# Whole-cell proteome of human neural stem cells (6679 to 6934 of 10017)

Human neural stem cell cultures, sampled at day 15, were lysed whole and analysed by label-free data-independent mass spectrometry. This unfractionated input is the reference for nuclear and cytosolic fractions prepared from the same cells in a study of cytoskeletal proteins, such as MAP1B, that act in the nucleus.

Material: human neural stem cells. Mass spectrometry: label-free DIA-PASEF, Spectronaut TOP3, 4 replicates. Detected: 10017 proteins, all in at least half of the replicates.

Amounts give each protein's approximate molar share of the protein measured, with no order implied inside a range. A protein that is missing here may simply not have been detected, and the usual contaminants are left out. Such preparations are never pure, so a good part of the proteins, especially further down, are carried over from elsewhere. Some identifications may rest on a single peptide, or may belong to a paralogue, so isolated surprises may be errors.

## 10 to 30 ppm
• ABCD1, ATP-binding cassette sub-family D member 1 [P33897] — usual location: peroxisome and mitochondrion
• ACTMAP, Actin maturation protease [Q5BKX5] — usual location: cytoplasm
• ADCY3, Adenylate cyclase type 3 [O60266] — usual location: cell membrane and cytoplasm
• ADGRG1, Adhesion G-protein coupled receptor G1 [Q9Y653] — usual location: cell membrane and secreted
• ADGRV1, Adhesion G-protein coupled receptor V1 [Q8WXG9] — usual location: cell membrane and cell projection
• AFTPH, Aftiphilin [Q6ULP2] — usual location: cytoplasm and perinuclear region
• AIRIM, AFG2-interacting ribosome maturation factor [Q9NX04] — usual location: nucleus and cytoplasm
• AKTIP, AKT-interacting protein [Q9H8T0] — usual location: cytoplasm and cell membrane
• ALKBH2, DNA oxidative demethylase ALKBH2 [Q6NS38] — usual location: nucleus and nucleolus
• ALKBH8, tRNA (carboxymethyluridine(34)-5-O)-methyltransferase ALKBH8 [Q96BT7] — usual location: cytoplasm and nucleus
• AMDHD2, N-acetylglucosamine-6-phosphate deacetylase [Q9Y303]
• AP1G2, AP-1 complex subunit gamma-like 2 [O75843] — usual location: Golgi and cytoplasmic vesicle membrane
• ARHGAP32, Rho GTPase-activating protein 32 [A7KAX9] — usual location: postsynaptic density and cell projection
• ARHGEF18, Rho guanine nucleotide exchange factor 18 [Q6ZSZ5] — usual location: cytoplasm and cytoskeleton
• ARL5A, ADP-ribosylation factor-like protein 5A [Q9Y689]
• ASIC1, Acid-sensing ion channel 1 [P78348] — usual location: cell membrane and postsynaptic cell membrane
• ATG16L1, Autophagy-related protein 16-1 [Q676U5] — usual location: cytoplasm and preautophagosomal structure membrane
• ATP6V1G2, V-type proton ATPase subunit G 2 [O95670] — usual location: melanosome and cytoplasmic vesicle
• AUTS2, Autism susceptibility gene 2 protein [Q8WXX7] — usual location: nucleus and cytoplasm
• AZI2, 5-azacytidine-induced protein 2 [Q9H6S1] — usual location: cytoplasm
• B9D2, B9 domain-containing protein 2 [Q9BPU9] — usual location: cytoplasm and cytoskeleton
• BECN1, Beclin-1 [Q14457] — usual location: cytoplasm and Golgi
• C19orf25, UPF0449 protein C19orf25 [Q9UFG5]
• C7orf25, UPF0415 protein C7orf25 [Q9BPX7]
• CABLES2, CDK5 and ABL1 enzyme substrate 2 [Q9BTV7]
• CADM3, Cell adhesion molecule 3 [Q8N126] — usual location: cell membrane and cell junction
• CAMKK2, Calcium/calmodulin-dependent protein kinase kinase 2 [Q96RR4] — usual location: nucleus and cytoplasm
• CASP8AP2, CASP8-associated protein 2 [Q9UKL3] — usual location: cytoplasm and nucleus
• CASP9, Caspase-9 [P55211]
• CCDC73, Coiled-coil domain-containing protein 73 [Q6ZRK6]
• CCDC91, Coiled-coil domain-containing protein 91 [Q7Z6B0] — usual location: membrane and Golgi
• CCND1, G1/S-specific cyclin-D1 [P24385] — usual location: nucleus and cytoplasm
• CCND2, G1/S-specific cyclin-D2 [P30279] — usual location: nucleus and cytoplasm
• CCNH, Cyclin-H [P51946] — usual location: nucleus
• CCNL1, Cyclin-L1 [Q9UK58] — usual location: nucleus and nucleoplasm
• CDCA3, Cell division cycle-associated protein 3 [Q99618] — usual location: cytoplasm and cytosol
• CDH4, Cadherin-4 [P55283] — usual location: cell membrane
• CDK17, Cyclin-dependent kinase 17 [Q00537]
• CERS5, Ceramide synthase 5 [Q8N5B7] — usual location: endoplasmic reticulum
• CFAP97, Cilia- and flagella-associated protein 97 [Q9P2B7]
• CHAT, Choline O-acetyltransferase [P28329]
• CINP, Cyclin-dependent kinase 2-interacting protein [Q9BW66] — usual location: nucleus
• CLK3, Dual specificity protein kinase CLK3 [P49761] — usual location: nucleus and cytoplasm
• CLMN, Calmin [Q96JQ2] — usual location: membrane
• CLN8, Protein CLN8 [Q9UBY8] — usual location: endoplasmic reticulum
• CLSTN1, Calsyntenin-1 [O94985] — usual location: postsynaptic cell membrane and endoplasmic reticulum
• COQ3, Ubiquinone biosynthesis O-methyltransferase, mitochondrial [Q9NZJ6] — usual location: mitochondrion
• CORO2B, Coronin-2B [Q9UQ03] — usual location: cytoplasm and cytoskeleton
• CRLS1, Cardiolipin synthase (CMP-forming) [Q9UJA2] — usual location: mitochondrion
• CTDSPL, CTD small phosphatase-like protein [O15194] — usual location: nucleus
• CTU2, Cytoplasmic tRNA 2-thiolation protein 2 [Q2VPK5] — usual location: cytoplasm
• CUX1, Homeobox protein cut-like 1 [P39880] — usual location: nucleus
• DCAF10, DDB1- and CUL4-associated factor 10 [Q5QP82]
• DDHD1, Phospholipase DDHD1 [Q8NEL9] — usual location: cytoplasm
• DDX59, Probable ATP-dependent RNA helicase DDX59 [Q5T1V6] — usual location: cytoplasm and nucleus
• DIAPH2, Protein diaphanous homolog 2 [O60879] — usual location: cytoplasm and cytosol
• DIS3L, DIS3-like exonuclease 1 [Q8TF46] — usual location: cytoplasm
• DNAJB5, DnaJ homolog subfamily B member 5 [O75953]
• DNTTIP1, Deoxynucleotidyltransferase terminal-interacting protein 1 [Q9H147] — usual location: nucleus
• DUSP8, Dual specificity protein phosphatase 8 [Q13202] — usual location: cytoplasm and nucleus
• EHBP1L1, EH domain-binding protein 1-like protein 1 [Q8N3D4] — usual location: endosome
• EHD3, EH domain-containing protein 3 [Q9NZN3] — usual location: recycling endosome membrane and cell membrane
• ELMO1, Engulfment and cell motility protein 1 [Q92556] — usual location: cytoplasm and cell membrane
• ELP6, Elongator complex protein 6 [Q0PNE2] — usual location: cytoplasm and nucleus
• EPB41L1, Band 4.1-like protein 1 [Q9H4G0] — usual location: cytoplasm and cytoskeleton
• EPC2, Enhancer of polycomb homolog 2 [Q52LR7] — usual location: nucleus
• ETNK1, Ethanolamine kinase 1 [Q9HBU6] — usual location: cytoplasm
• FAM111B, Serine protease FAM111B [Q6SJ93]
• FAM117A, Protein FAM117A [Q9C073]
• FAM204A, Protein FAM204A [Q9H8W3]
• FAM76A, Protein FAM76A [Q8TAV0]
• FAM83D, Protein FAM83D [Q9H4H8] — usual location: cytoplasm and cytoskeleton
• FAM83H, Protein FAM83H [Q6ZRV2] — usual location: cytoplasm and cytoskeleton
• FANCE, Fanconi anemia group E protein [Q9HB96] — usual location: nucleus
• FAS, Tumor necrosis factor receptor superfamily member 6 [P25445] — usual location: cell membrane and membrane raft
• FBN1, Fibrillin-1 [P35555] — usual location: secreted and extracellular space
• FCHO2, F-BAR domain only protein 2 [Q0JRZ9] — usual location: membrane and clathrin-coated pit
• FEZ1, Fasciculation and elongation protein zeta-1 [Q99689] — usual location: cytoplasm and cytoskeleton
• FGD6, FYVE, RhoGEF and PH domain-containing protein 6 [Q6ZV73] — usual location: cytoplasm and cytoskeleton
• FIGNL1, Fidgetin-like protein 1 [Q6PIW4] — usual location: nucleus and cytoplasm
• FKBP15, FK506-binding protein 15 [Q5T1M5] — usual location: cytoplasm and cell projection
• FKRP, Ribitol 5-phosphate transferase FKRP [Q9H9S5] — usual location: Golgi and secreted
• FPGS, Folylpolyglutamate synthase, mitochondrial [Q05932] — usual location: mitochondrion and cytoplasm
• GALNT17, Polypeptide N-acetylgalactosaminyltransferase 17 [Q6IS24] — usual location: Golgi
• GFRA2, GDNF family receptor alpha-2 [O00451] — usual location: cell membrane
• GPAM, Glycerol-3-phosphate acyltransferase 1, mitochondrial [Q9HCL2] — usual location: mitochondrion
• GPM6A, Neuronal membrane glycoprotein M6-a [P51674] — usual location: cell membrane and cell projection
• GPRIN1, G protein-regulated inducer of neurite outgrowth 1 [Q7Z2K8] — usual location: cell membrane and cell projection
• GSTM4, Glutathione S-transferase Mu 4 [Q03013] — usual location: cytoplasm
• GTF3C6, General transcription factor 3C polypeptide 6 [Q969F1] — usual location: nucleus
• HACL1, 2-hydroxyacyl-CoA lyase 1 [Q9UJ83] — usual location: peroxisome
• HDDC3, Guanosine-3',5'-bis(diphosphate) 3'-pyrophosphohydrolase MESH1 [Q8N4P3]
• HLTF, Helicase-like transcription factor [Q14527] — usual location: cytoplasm and nucleus
• HMG20B, SWI/SNF-related matrix-associated actin-dependent regulator of chromatin subfamily E member 1-related [Q9P0W2] — usual location: nucleus and chromosome
• HPCAL1, Hippocalcin-like protein 1 [P37235] — usual location: membrane
• HRG, Histidine-rich glycoprotein [P04196] — usual location: secreted
• HS6ST2, Heparan-sulfate 6-O-sulfotransferase 2 [Q96MM7] — usual location: membrane
• HSPBAP1, HSPB1-associated protein 1 [Q96EW2] — usual location: cytoplasm
• IL17RD, Interleukin-17 receptor D [Q8NFM7] — usual location: Golgi and cell membrane
• ILDR2, Immunoglobulin-like domain-containing receptor 2 [Q71H61] — usual location: endoplasmic reticulum and cell junction
• IMMP1L, Mitochondrial inner membrane protease subunit 1 [Q96LU5] — usual location: mitochondrion
• INSR, Insulin receptor [P06213] — usual location: cell membrane and late endosome
• JCAD, Junctional cadherin 5-associated protein [Q9P266] — usual location: cell junction and adherens junction
• JMJD8, JmjC domain-containing protein 8 [Q96S16] — usual location: endoplasmic reticulum and cytoplasm
• KDM5A, Lysine-specific demethylase 5A [P29375] — usual location: nucleus and nucleolus
• KIF18B, Kinesin-like protein KIF18B [Q86Y91] — usual location: nucleus and cytoplasm
• KLF13, Krueppel-like factor 13 [Q9Y2Y9] — usual location: nucleus
• KLHL8, Kelch-like protein 8 [Q9P2G9]
• KTI12, Protein KTI12 homolog [Q96EK9]
• KXD1, KxDL motif-containing protein 1 [Q9BQD3] — usual location: lysosome
• L3MBTL2, Lethal(3)malignant brain tumor-like protein 2 [Q969R5] — usual location: nucleus
• LIPE, Hormone-sensitive lipase [Q05469] — usual location: cell membrane and membrane
• LMOD1, Leiomodin-1 [P29536] — usual location: cytoplasm and myofibril
• LOXL2, Lysyl oxidase homolog 2 [Q9Y4K0] — usual location: secreted and extracellular space
• LRIF1, Ligand-dependent nuclear receptor-interacting factor 1 [Q5T3J3] — usual location: chromosome and nucleus
• LRIT1, Leucine-rich repeat, immunoglobulin-like domain and transmembrane domain-containing protein 1 [Q9P2V4] — usual location: endoplasmic reticulum and cell projection
• LRP4, Low-density lipoprotein receptor-related protein 4 [O75096] — usual location: cell membrane
• LRRCC1, Leucine-rich repeat and coiled-coil domain-containing protein 1 [Q9C099] — usual location: cytoplasm and cytoskeleton
• MANEA, Glycoprotein endo-alpha-1,2-mannosidase [Q5SRI9] — usual location: Golgi
• MAP4K2, Mitogen-activated protein kinase kinase kinase kinase 2 [Q12851] — usual location: cytoplasm and basolateral cell membrane
• MBTPS2, Membrane-bound transcription factor site-2 protease [O43462] — usual location: membrane and cytoplasm
• MECP2, Methyl-CpG-binding protein 2 [P51608] — usual location: nucleus
• MED10, Mediator of RNA polymerase II transcription subunit 10 [Q9BTT4] — usual location: nucleus
• MED13L, Mediator of RNA polymerase II transcription subunit 13-like [Q71F56] — usual location: nucleus
• MEIS1, Homeobox protein Meis1 [O00470] — usual location: nucleus
• MELTF, Melanotransferrin [P08582] — usual location: cell membrane
• MIF4GD, MIF4G domain-containing protein [A9UHW6] — usual location: cytoplasm and nucleus
• MKS1, Tectonic-like complex member MKS1 [Q9NXB0] — usual location: cytoplasm and cytoskeleton
• MMRN1, Multimerin-1 [Q13201] — usual location: secreted
• MRPL42, Large ribosomal subunit protein mL42 [Q9Y6G3] — usual location: mitochondrion
• MRPS24, Small ribosomal subunit protein uS3m [Q96EL2] — usual location: mitochondrion
• MSRA, Mitochondrial peptide methionine sulfoxide reductase [Q9UJ68] — usual location: mitochondrion and cytoplasm
• MTCL3, Microtubule cross-linking factor 3 [Q5TF21] — usual location: membrane
• MTFMT, Methionyl-tRNA formyltransferase, mitochondrial [Q96DP5] — usual location: mitochondrion
• MTM1, Myotubularin [Q13496] — usual location: cytoplasm and cell membrane
• MTMR10, Myotubularin-related protein 10 [Q9NXD2]
• MTRF1L, Peptide chain release factor 1-like, mitochondrial [Q9UGC7] — usual location: mitochondrion
• NDRG4, Protein NDRG4 [Q9ULP0] — usual location: cytoplasm and cytosol
• NET1, Neuroepithelial cell-transforming gene 1 protein [Q7Z628] — usual location: cytoplasm and nucleus
• NFATC1, Nuclear factor of activated T-cells, cytoplasmic 1 [O95644] — usual location: cytoplasm and nucleus
• NOS1AP, Carboxyl-terminal PDZ ligand of neuronal nitric oxide synthase protein [O75052] — usual location: cell projection and filopodium
• NRBP2, Nuclear receptor-binding protein 2 [Q9NSY0] — usual location: cytoplasm
• NSD1, Histone-lysine N-methyltransferase, H3 lysine-36 specific [Q96L73] — usual location: nucleus and chromosome
• NUAK2, NUAK family SNF1-like kinase 2 [Q9H093]
• NUDT4B, Diphosphoinositol polyphosphate phosphohydrolase NUDT4B [A0A024RBG1] — usual location: cytoplasm
• OPLAH, 5-oxoprolinase [O14841] — usual location: cytoplasm and cytosol
• OPTN, Optineurin [Q96CV9] — usual location: cytoplasm and perinuclear region
• ORMDL1, ORM1-like protein 1 [Q9P0S3] — usual location: endoplasmic reticulum
• ORMDL3, ORM1-like protein 3 [Q8N138] — usual location: endoplasmic reticulum
• P4HTM, Transmembrane prolyl 4-hydroxylase [Q9NXG6] — usual location: endoplasmic reticulum
• PANK2, Pantothenate kinase 2, mitochondrial [Q9BZ23] — usual location: mitochondrion and nucleus
• PANK3, Pantothenate kinase 3 [Q9H999] — usual location: cytoplasm
• PBX3, Pre-B-cell leukemia transcription factor 3 [P40426] — usual location: nucleus
• PCNT, Pericentrin [O95613] — usual location: cytoplasm and cytoskeleton
• PCSK5, Proprotein convertase subtilisin/kexin type 5 [Q92824] — usual location: secreted and endomembrane system
• PDE10A, cAMP and cAMP-inhibited cGMP 3',5'-cyclic phosphodiesterase 10A [Q9Y233] — usual location: cytoplasm and cytosol
• PER3, Period circadian protein homolog 3 [P56645] — usual location: cytoplasm and nucleus
• PEX12, Peroxisome assembly protein 12 [O00623] — usual location: peroxisome
• PGAP3, GPI-specific phospholipase A2-like PGAP3 [Q96FM1] — usual location: Golgi
• PGAP6, Post-GPI attachment to proteins factor 6 [Q9HCN3] — usual location: cell membrane and lysosome
• PHACTR2, Phosphatase and actin regulator 2 [O75167] — usual location: membrane
• PHLPP1, PH domain leucine-rich repeat-containing protein phosphatase 1 [O60346] — usual location: cytoplasm and membrane
• PKNOX2, Homeobox protein PKNOX2 [Q96KN3] — usual location: nucleus
• PLCD3, 1-phosphatidylinositol 4,5-bisphosphate phosphodiesterase delta-3 [Q8N3E9] — usual location: membrane and cytoplasm
• PLEKHG4B, Pleckstrin homology domain-containing family G member 4B [Q96PX9] — usual location: basal cell membrane and cell junction
• PMM1, Phosphomannomutase 1 [Q92871] — usual location: cytoplasm
• PNMA8A, Paraneoplastic antigen-like protein 8A [Q86V59]
• PODN, Podocan [Q7Z5L7] — usual location: secreted and extracellular space
• POLR3GL, DNA-directed RNA polymerase III subunit RPC7-like [Q9BT43] — usual location: nucleus
• PPL, Periplakin [O60437] — usual location: cell junction and desmosome
• PPP1R12B, Protein phosphatase 1 regulatory subunit 12B [O60237] — usual location: cytoplasm and cytoskeleton
• PPP2R3C, Serine/threonine-protein phosphatase 2A regulatory subunit B'' subunit gamma [Q969Q6] — usual location: nucleus and cytoplasm
• PRDM15, PR domain zinc finger protein 15 [P57071] — usual location: nucleus
• PRMT9, Protein arginine N-methyltransferase 9 [Q6P2P2] — usual location: cytoplasm
• PSMG4, Proteasome assembly chaperone 4 [Q5JS54]
• PTP4A1, Protein tyrosine phosphatase type IVA 1 [Q93096] — usual location: cell membrane and early endosome
• PYGO2, Pygopus homolog 2 [Q9BRQ0] — usual location: nucleus
• R3HDM1, R3H domain-containing protein 1 [Q15032]
• RBKS, Ribokinase [Q9H477] — usual location: cytoplasm and nucleus
• RFK, Riboflavin kinase [Q969G6] — usual location: cytoplasm
• RGS12, Regulator of G-protein signaling 12 [O14924] — usual location: nucleus and cytoplasm
• RLF, Zinc finger protein Rlf [Q13129] — usual location: nucleus
• RMI1, RecQ-mediated genome instability protein 1 [Q9H9A7] — usual location: nucleus
• RNF123, E3 ubiquitin-protein ligase RNF123 [Q5XPI4] — usual location: cytoplasm
• RPF1, Ribosome production factor 1 [Q9H9Y2] — usual location: nucleus and nucleolus
• RPS6KA2, Ribosomal protein S6 kinase alpha-2 [Q15349] — usual location: nucleus and cytoplasm
• RRAGC, Ras-related GTP-binding protein C [Q9HB90] — usual location: cytoplasm and nucleus
• RTKN2, Rhotekin-2 [Q8IZC4]
• RTN4IP1, NAD(P)H oxidoreductase RTN4IP1, mitochondrial [Q8WWV3] — usual location: mitochondrion
• SAP30L, Histone deacetylase complex subunit SAP30L [Q9HAJ7] — usual location: nucleus and nucleolus
• SAV1, Protein salvador homolog 1 [Q9H4B6] — usual location: nucleus and cytoplasm
• SCRN3, Secernin-3 [Q0VDG4]
• SDK1, Protein sidekick-1 [Q7Z5N4] — usual location: cell membrane and synapse
• SDR39U1, Epimerase family protein SDR39U1 [Q9NRG7]
• SENP7, Sentrin-specific protease 7 [Q9BQF6] — usual location: cytoplasm
• SERGEF, Secretion-regulating guanine nucleotide exchange factor [Q9UGK8] — usual location: cytoplasm and nucleus
• SETD7, Histone-lysine N-methyltransferase SETD7 [Q8WTS6] — usual location: nucleus and chromosome
• SIRPA, Tyrosine-protein phosphatase non-receptor type substrate 1 [P78324] — usual location: membrane
• SLC12A9, Solute carrier family 12 member 9 [Q9BXP2] — usual location: cell membrane and lysosome
• SLC20A1, Sodium-dependent phosphate transporter 1 [Q8WUM9] — usual location: cell membrane
• SLC25A19, Mitochondrial thiamine pyrophosphate carrier [Q9HC21] — usual location: mitochondrion
• SLC35E1, Solute carrier family 35 member E1 [Q96K37] — usual location: membrane
• SLC7A11, Cystine/glutamate transporter [Q9UPY5] — usual location: cell membrane and cell projection
• SMCR8, Guanine nucleotide exchange protein SMCR8 [Q8TEV9] — usual location: cytoplasm and nucleus
• SMUG1, Single-strand selective monofunctional uracil DNA glycosylase [Q53HV7] — usual location: nucleus
• SMURF1, E3 ubiquitin-protein ligase SMURF1 [Q9HCE7] — usual location: cytoplasm and cell membrane
• SMYD4, Protein-lysine N-methyltransferase SMYD4 [Q8IYR2] — usual location: nucleus and cytoplasm
• SREBF1, Sterol regulatory element-binding protein 1 [P36956] — usual location: endoplasmic reticulum and Golgi
• SS18, Protein SSXT [Q15532] — usual location: nucleus
• SULF2, Extracellular sulfatase Sulf-2 [Q8IWU5] — usual location: endoplasmic reticulum and Golgi
• SVBP, Small vasohibin-binding protein [Q8N300] — usual location: cytoplasm and secreted
• SYF2, Pre-mRNA-splicing factor SYF2 [O95926] — usual location: nucleus
• TADA2B, Transcriptional adapter 2-beta [Q86TJ2] — usual location: nucleus
• TAF10, Transcription initiation factor TFIID subunit 10 [Q12962] — usual location: nucleus
• TANC2, Protein TANC2 [Q9HCD6] — usual location: cell projection and dendritic spine
• TBC1D20, TBC1 domain family member 20 [Q96BZ9] — usual location: membrane
• TCEAL2, Transcription elongation factor A protein-like 2 [Q9H3H9] — usual location: nucleus
• TCN2, Transcobalamin-2 [P20062] — usual location: secreted
• TEDC2, Tubulin epsilon and delta complex protein 2 [Q7L2K0] — usual location: cell projection and cilium
• TFDP1, Transcription factor Dp-1 [Q14186] — usual location: nucleus and cytoplasm
• TICRR, Treslin [Q7Z2Z1] — usual location: nucleus
• TIMM8B, Mitochondrial import inner membrane translocase subunit Tim8 B [Q9Y5J9] — usual location: mitochondrion
• TMEM120A, Transmembrane protein 120A [Q9BXJ8] — usual location: cell membrane and nucleus
• TMEM223, Transmembrane protein 223 [A0PJW6] — usual location: mitochondrion
• TMEM63B, Mechanosensitive cation channel TMEM63B [Q5T3F8] — usual location: cell membrane and endoplasmic reticulum
• TPST2, Protein-tyrosine sulfotransferase 2 [O60704] — usual location: Golgi
• TRIM11, E3 ubiquitin-protein ligase TRIM11 [Q96F44] — usual location: cytoplasm and nucleus
• TRIM32, E3 ubiquitin-protein ligase TRIM32 [Q13049] — usual location: cytoplasm and mitochondrion
• TRMT61B, tRNA (adenine(58)-N(1))-methyltransferase, mitochondrial [Q9BVS5] — usual location: mitochondrion
• TSPYL1, Testis-specific Y-encoded-like protein 1 [Q9H0U9] — usual location: nucleus and nucleolus
• TULP3, Tubby-related protein 3 [O75386] — usual location: nucleus and cell membrane
• TYW1, S-adenosyl-L-methionine-dependent tRNA 4-demethylwyosine synthase TYW1 [Q9NV66]
• UBE2B, Ubiquitin-conjugating enzyme E2 B [P63146] — usual location: cell membrane and nucleus
• UBR2, E3 ubiquitin-protein ligase UBR2 [Q8IWV8] — usual location: nucleus and chromosome
• USP38, Ubiquitin carboxyl-terminal hydrolase 38 [Q8NB14] — usual location: cytoplasm and nucleus
• VPS8, Vacuolar protein sorting-associated protein 8 homolog [Q8N3P4] — usual location: early endosome
• VWA1, von Willebrand factor A domain-containing protein 1 [Q6PCB0] — usual location: secreted and extracellular space
• WASHC2A, WASH complex subunit 2A [Q641Q2] — usual location: early endosome membrane and cell membrane
• WDR25, WD repeat-containing protein 25 [Q64LD2]
• WDR46, WD repeat-containing protein 46 [O15213] — usual location: nucleus and nucleolus
• WIPI2, WD repeat domain phosphoinositide-interacting protein 2 [Q9Y4P8] — usual location: preautophagosomal structure membrane
• XIAP, E3 ubiquitin-protein ligase XIAP [P98170] — usual location: cytoplasm and nucleus
• XPA, DNA repair protein complementing XP-A cells [P23025] — usual location: nucleus
• YAF2, YY1-associated factor 2 [Q8IY57] — usual location: nucleus
• YIPF1, Protein YIPF1 [Q9Y548] — usual location: Golgi and late endosome membrane
• ZBED5, Zinc finger BED domain-containing protein 5 [Q49AG3]
• ZBTB12, Zinc finger and BTB domain-containing protein 12 [Q9Y330] — usual location: nucleus
• ZBTB8OS, Protein archease [Q8IWT0]
• ZDHHC20, Palmitoyltransferase ZDHHC20 [Q5W0Z9] — usual location: Golgi and cell membrane
• ZDHHC3, Palmitoyltransferase ZDHHC3 [Q9NYG2] — usual location: Golgi
• ZFP82, Zinc finger protein 82 homolog [Q8N141] — usual location: nucleus
• ZNF358, Zinc finger protein 358 [Q9NW07] — usual location: nucleus
• ZNF445, Zinc finger protein 445 [P59923] — usual location: nucleus
• ZNF627, Zinc finger protein 627 [Q7L945] — usual location: nucleus
• ZNF652, Zinc finger protein 652 [Q9Y2D9] — usual location: nucleus
• ZNF749, Zinc finger protein 749 [O43361] — usual location: nucleus